## Neurospora crassa Glucosidase 2 subunit beta (NCU05606)

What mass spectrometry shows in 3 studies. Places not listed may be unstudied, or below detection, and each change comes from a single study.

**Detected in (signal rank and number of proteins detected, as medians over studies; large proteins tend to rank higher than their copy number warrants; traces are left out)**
mycelium [#380 of 3600 (1 study)]
conidia [#860 of 3600 (1 study)]
cultured cells [#1400 of 3200 (2 studies, 1200 to 1700)]